**RAB3D, member RAS oncogene family (RAB3D), Sus scrofa**

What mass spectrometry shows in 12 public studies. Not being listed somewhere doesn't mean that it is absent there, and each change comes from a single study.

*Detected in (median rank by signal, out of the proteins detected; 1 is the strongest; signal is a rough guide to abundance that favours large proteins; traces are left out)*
caudate nucleus: no. 150 of 5100 (1 study)
duodenum: no. 320 of 3500 (1 study)
stomach fundus: no. 290 of 2400 (1 study)
pancreas: no. 590 of 6500 (2 studies, 380 to 800)
stomach pylorus: no. 410 of 3000 (1 study)
ileum: no. 460 of 3300 (1 study)
distal colon: no. 460 of 3200 (1 study)
proximal colon: no. 620 of 3500 (1 study)
liver: no. 1000 of 5600 (1 study)
jejunum: no. 960 of 3500 (1 study)
cecum: no. 1000 of 3500 (1 study)
pancreatic ductal organoids: no. 1800 of 8300 (1 study)
airway leukocytes: no. 1400 of 2400 (1 study)
lung: no. 2100 of 4600 (1 study)
endometrium: no. 2200 of 5100 (1 study)
anterior pituitary cells: no. 2700 of 6400 (1 study)

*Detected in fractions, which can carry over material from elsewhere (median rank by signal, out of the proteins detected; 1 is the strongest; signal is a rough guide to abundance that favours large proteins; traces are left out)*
gastric parietal cells, tubulovesicles: no. 170 of 2400 (1 study)
gastric parietal cells, stimulation-associated vesicles: no. 210 of 2400 (1 study)

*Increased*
240 days vs 60 days of age, in backfat of Ningxiang barrow pigs: 1.8-fold (n=3)
360 days vs 60 days of age, in backfat of Ningxiang barrow pigs: 1.6-fold (n=3)

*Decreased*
born to hyperglycemic mothers vs born to normoglycemic mothers, in liver of 3-day-old wild-type piglets: 1.5-fold (n=9)